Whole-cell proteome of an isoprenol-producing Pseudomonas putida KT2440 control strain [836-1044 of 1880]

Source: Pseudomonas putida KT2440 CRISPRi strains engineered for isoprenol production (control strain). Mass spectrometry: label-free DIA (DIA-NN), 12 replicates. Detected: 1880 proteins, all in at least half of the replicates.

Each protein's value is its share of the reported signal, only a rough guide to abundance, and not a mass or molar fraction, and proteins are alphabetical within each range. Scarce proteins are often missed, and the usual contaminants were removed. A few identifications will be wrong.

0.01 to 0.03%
symbol	protein id	protein
algR	Q88RE6	Positive alginate biosynthesis regulatory protein
apt	Q88F33	Adenine phosphoribosyltransferase
aroE	Q88RQ5	Shikimate dehydrogenase (NADP(+))
aroH	Q88LR3	Phospho-2-dehydro-3-deoxyheptonate aldolase
aroQ1	Q88QD4	3-dehydroquinate dehydratase 1
aspA	Q88C45	Aspartate ammonia-lyase
astE	Q88EI7	Succinylglutamate desuccinylase
betA	Q88CW6	Oxygen-dependent choline dehydrogenase
betX	Q88M34	Choline / betaine / carnitine ABC transporter-substrate binding protein BetX
bglX	Q88N13	beta-glucosidase
bioA	Q88D44	Adenosylmethionine-8-amino-7-oxononanoate aminotransferase
bioD	Q88QW8	ATP-dependent dethiobiotin synthetase BioD
cheR2	Q88ER1	Chemotaxis protein methyltransferase Cher2
cheZ	Q88EW3	Protein phosphatase CheZ
cmaX	Q88L50	CmaX protein
cmpX	Q88L48	Small-conductance mechanosensitive channel
csdA	Q9Z408	Probable cysteine desulfurase
cspD	Q88FS3	Cold shock-like protein CspD
cti	Q88KB4	Esterified fatty acid cis/trans isomerase
cycH	A0A140FWM3	Cytochrome c-type biogenesis protein
cysE	Q88PL0	serine O-acetyltransferase
cysM	Q88MC0	Cysteine synthase
dacB	Q88L37	D-alanyl-D-alanine carboxypeptidase
dadA2	Q88CB1	D-amino acid dehydrogenase 2
dapE	Q88MP5	Succinyl-diaminopimelate desuccinylase
darP	Q88PA9	Dual-action ribosomal maturation protein DarP
davA	Q88QV2	5-aminopentanamidase
dbpA	Q88D75	ATP-dependent RNA helicase, specific for 23S rRNA
dcd	Q88NV4	dCTP deaminase
dedD	Q88LD7	Cell division protein
dnaB	Q88DF2	Replicative DNA helicase
emrA	Q88H16	Multidrug efflux transport system-membrane fusion protein
engB	Q88RK5	Probable GTP-binding protein EngB
eutC	Q88QF2	Ethanolamine ammonia-lyase small subunit
fadE	Q88LN6	Acyl-coenzyme A dehydrogenase
fkpB	Q88Q90	Peptidyl-prolyl cis-trans isomerase
fliM	Q88EU5	Flagellar motor switch protein FliM
fliN	Q88EU6	Flagellar motor switch protein FliN
frmA	Q88MF5	alcohol dehydrogenase
fruK	Q88PQ4	Phosphofructokinase
fumC	Q88M20	Fumarate hydratase class II
gltJ	Q88NY3	Glutamate / aspartate ABC transporter-permease subunit
hemC	Q88RE5	Porphobilinogen deaminase
hflD	Q88FR8	High frequency lysogenization protein HflD homolog
hinT	Q88QR0	Aminoacyl-adenylate hydrolase/purine nucleoside phosphoramidase
hisB	Q88R45	Imidazoleglycerol-phosphate dehydratase
iscU	Q88PK7	Iron-sulfur cluster assembly scaffold protein IscU
ispA	Q88QG6	Farnesyl diphosphate synthase
kdsC	Q88P96	3-deoxy-D-manno-octulosonate 8-phosphate phosphatase KdsC
lipA	Q88DM5	Lipoyl synthase
lipB	Q88DM4	Octanoyltransferase
livF-I	Q88NR8	High-affinity branched-chain amino acid transport ATP-binding protein
livG	Q88NR7	Branched chain amino acid transporter-ATP binding subunit
lptC	Q88P97	Lipopolysaccharide export system protein LptC
ltaE	Q88R13	L-threonine aldolase
mcpG	Q88N45	Methyl-accepting chemotaxis protein McpG
mcpQ	Q88D09	Methyl-accepting chemotaxis protein McpQ
metF	Q88D51	Methylenetetrahydrofolate reductase
metN1	Q88RL5	Methionine import ATP-binding protein MetN 1
metR-I	Q88NZ0	HTH-type transcriptional regulator MetR
metXS	Q88CT3	Homoserine O-succinyltransferase
minE	Q88M43	Cell division topological specificity factor
mlaD	Q88P92	Phospholipid ABC transporter binding protein
mlaF	Q88P94	Phospholipid ABC transporter ATP-binding subunit
mmsA-I	Q88Q97	methylmalonate-semialdehyde dehydrogenase (CoA acylating)
mnmE	P0A175	tRNA modification GTPase MnmE
moaB-I	Q88L15	Molybdenum cofactor biosynthesis protein B
mpl	Q88QE7	UDP-N-acetylmuramate--L-alanyl-gamma-D-glutamyl-meso-2,6-diaminoheptandioate ligase
nfuA	Q88KB2	Fe/S biogenesis protein NfuA
nrdB	Q88NN0	Ribonucleoside-diphosphate reductase subunit beta
nudE	Q88R74	ADP-sugar pyrophosphorylase
opdC	Q88PP9	Histidine-specific outer membrane porin D
pagL-II	Q88I47	Lipid A deacylase
panC	Q88DW8	Pantothenate synthetase
parE	Q88DB2	DNA topoisomerase 4 subunit B
paxB	Q88RG3	Toxin secretion ATP-binding protein
pcaB	Q88N37	3-carboxy-cis,cis-muconate cycloisomerase
pcaD	Q88N36	3-oxoadipate enol-lactonase 2
pcaR	Q88N41	Transcription regulatory protein (Pca regulon)
pdxH	Q88NS5	Pyridoxine/pyridoxamine 5'-phosphate oxidase
pepP	Q88CI1	Proline aminopeptidase P II
pet	Q88I17	Aminopyrimidine aminohydrolase
ppiA	Q88EC5	Peptidyl-prolyl cis-trans isomerase
PP_0116	Q88RL3	Lipoprotein
PP_0166	Q88RG4	Membrane fusion protein (MFP) family protein
PP_0173	Q88RF7	Transcriptional factor-related protein
PP_0183	Q88RE7	Glutathione S-transferase
PP_0202	Q88RD0	CBS domain-containing protein
PP_0346	Q88QY8	Heptose kinase WapQ
PP_0347	Q88QY7	Serine/threonine protein kinase
PP_0501	Q88QJ1	NAD-dependent epimerase/dehydratase family protein
PP_0512	Q88QI1	Lipoprotein
PP_0550	Q88QE4	NAD(P)-binding domain-containing protein
PP_0581	Q88QB3	3-oxoacyl-(Acyl-carrier-protein) reductase
PP_0591	Q88QA3	Adenine deaminase
PP_0592	Q88QA2	Oxidoreductase, short chain dehydrogenase/reductase family
PP_0640	Q88Q58	ATPase AAA-type core domain-containing protein
PP_0693	Q88Q05	Chromosome partitioning protein ParA
PP_0749	Q88PU9	Uncharacterized protein
PP_0852	Q88PJ8	Transcriptional regulator, Cro/CI family
PP_0855	Q88PJ5	Ancillary SecYEG translocon subunit
PP_0925	Q88PC5	Acyl-CoA dehydrogenase
PP_1060	Q88NZ3	Glutamate synthase, large subunit
PP_1078	Q88NX5	ABC transporter, ATP-binding protein
PP_1111	Q88NU3	Synthetase
PP_1113	Q88NU1	cysteine synthase
PP_1134	Q88NS1	FAD-dependent protein C-terminal domain-containing protein
PP_1232	Q88NH7	Putative beta-barrel assembly-enhancing protease
PP_1389	Q88N27	Oxaloacetate decarboxylase
PP_1510	Q88MR0	Carboxyvinyl-carboxyphosphonate phosphorylmutase
PP_1646	Q88MC7	Thioredoxin
PP_1695	Q88M79	histidine kinase
PP_1779	Q88LZ7	Lipopolysaccharide ABC export system, ATP-binding protein
PP_1816	Q88LW1	Alcohol dehydrogenase, zinc-containing
PP_1832	Q88LU5	Oxidase
PP_1910	Q88LM0	Large ribosomal RNA subunit accumulation protein YceD
PP_2081	Q88L54	Putative phosphoenolpyruvate synthase regulatory protein
PP_2111	Q88L25	Aerotaxis receptor
PP_2128	Q88L09	CheV-like chemotaxis protein
PP_2144	Q88KZ5	Transcriptional regulator, TetR family
PP_2182	Q88KV7	ProQ/FinO domain-containing protein
PP_2189	Q88KV0	DUF883 domain-containing protein
PP_2215	Q88KS4	Acetyl-CoA acetyltransferase
PP_2257	Q88KN3	Aerotaxis receptor
PP_2308	Q88KI2	Acyl-CoA thioesterase II
PP_2361	Q88KC9	Chaperone protein
PP_2380	Q88KB0	Transporter
PP_2442	Q88K50	UPF0502 protein PP_2442
PP_2536	Q88JW1	Glutathione S-transferase family protein
PP_2601	Q88JP8	Transcriptional regulator, IclR family
PP_2663	Q88JI6	GfdT protein
PP_2794	Q88J55	Oxidoreductase, short chain dehydrogenase/reductase family
PP_2827	Q88J22	Alcohol dehydrogenase, zinc-containing
PP_2867	Q88IY2	Pyridine nucleotide-disulphide oxidoreductase family protein
PP_3019	Q88II0	Carbon-nitrogen hydrolase family protein
PP_3091	Q88IA8	ImcF-like family protein
PP_3107	Q88I92	DUF1795 domain-containing protein
PP_3128	Q88I73	Exopolysaccharide biosynthesis/transport protein
PP_3145	Q88I56	DUF3313 domain-containing protein
PP_3316	Q88HN7	Chaperone-associated ATPase
PP_3382	Q88HH6	Gluconate 2-dehydrogenase cytochrome c subunit
PP_3404	Q88HF5	AB hydrolase-1 domain-containing protein
PP_3431	Q88HC9	D-lactate dehydratase
PP_3649	Q88GR9	Transcriptional regulator, GntR family
PP_3680	Q88GP0	OLD protein-like TOPRIM domain-containing protein
PP_3691	Q88GN0	DNA helicase-related protein
PP_3705	Q88GL6	GAF domain-containing protein
PP_3706	Q88GL5	ATP-grasp fold RimK-type domain-containing protein
PP_3768	Q88GF6	Shikimate 5-dehydrogenase
PP_3834	Q88G91	non-specific serine/threonine protein kinase
PP_4200	Q88F98	Solute-binding protein family 3/N-terminal domain-containing protein
PP_4268	Q88F31	Nucleoid-associated protein PP_4268
PP_4277	Q88F22	Transcriptional regulator, GntR family
PP_4310	Q88EZ0	Hydantoin racemase
PP_4316	Q88EY4	D-isomer specific 2-hydroxyacid dehydrogenase family protein
PP_4334	Q88EW8	ParA family protein
PP_4393	Q88ER0	Chemotaxis protein
PP_4515	Q88EF0	Transcriptional regulator, MarR family
PP_4563	Q88EA3	S1 motif domain-containing protein
PP_4570	Q88E96	Aspartyl/asparaginy/proline hydroxylase domain-containing protein
PP_4583	Q88E83	Peptidase
PP_4633	Q88E35	SMc04008-like domain-containing protein
PP_4682	Q88DY6	Uncharacterized protein
PP_4760	Q88DR3	Alcohol dehydrogenase, zinc-containing
PP_4834	Q88DJ1	SPFH domain/Band 7 family protein
PP_4910	Q88DB7	Histidine kinase
PP_4911	Q88DB6	ABC-type transport auxiliary lipoprotein component domain-containing protein
PP_4950	Q88D77	Metalloprotease TldD/E C-terminal domain-containing protein
PP_5156	Q88CM4	DUF4399 domain-containing protein
PP_5322	Q88C61	Metal ion transporter
PP_5332	Q88C51	Putative glucose-6-phosphate 1-epimerase
PP_5353	Q88C30	Tim44-like domain-containing protein
PP_5551	A0A140FWA4	Uncharacterized protein
PP_5661	A0A140FWL3	Lipoprotein
PP_5700	A0A140FWQ2	Ribosomal subunit interface protein
PP_5737	A0A140FWU0	Uncharacterized protein
prmB	Q88LV0	Ribosomal protein uL3 glutamine methyltransferase
pth	Q88PX8	Peptidyl-tRNA hydrolase
puuE	Q88F13	Allantoinase
radA	Q88E24	DNA repair protein RadA
rbsB	Q88K38	Ribose ABC transporter, periplasmic ribose-binding subunit
recN	Q88DU0	DNA repair protein RecN
regA	Q88PG2	Photosynthetic apparatus regulatory protein RegA
rhlB	Q88NB7	ATP-dependent RNA helicase RhlB
ribA	Q88QH1	GTP cyclohydrolase-2
ribD	Q88QH9	Riboflavin biosynthesis protein RibD
ribE	Q88QH8	Riboflavin synthase
rlmD	Q88MB9	23S rRNA (uracil(1939)-C(5))-methyltransferase RlmD
rluD	A0A140FVZ6	Pseudouridine synthase
rpoE	Q88MZ1	RNA polymerase sigma factor
rpoS	Q88ME8	RNA polymerase sigma factor RpoS
rsgA	Q88DC4	Small ribosomal subunit biogenesis GTPase RsgA
rsmG	P0A124	Ribosomal RNA small subunit methyltransferase G
sad-I	Q88K05	NAD+-dependent succinate semialdehyde dehydrogenase
sbcC	Q88LB1	Exonuclease SbcC
secG	A0A140FWQ9	Protein-export membrane protein SecG
sspA	Q88N92	Stringent starvation protein A
tam	Q88JV2	Trans-aconitate methyltransferase
thiI	Q88CY4	tRNA sulfurtransferase
thrB	Q88RK8	Homoserine kinase
thyA	Q88CN9	Thymidylate synthase
ureC	Q88J04	Urease subunit alpha
vacJ	Q88KX6	VacJ lipoprotein
visC	Q88CI4	Oxidoreductase involved in anerobic synthesis of ubiquinone, FAD/NAD(P)-binding domain
xthA	Q88IV9	Exodeoxyribonuclease III / apurinic/apyrimidinic endodeoxyribonuclease VI
yadG	Q88LN4	ABC transporter-ATP binding subunit
ybgI	Q88NB0	Metal-binding hydrolase-oxidase enzyme
yfiH	Q88Q72	Purine nucleoside phosphorylase
yghU	Q88IR6	GSH-dependent disulfide bond oxidoreductase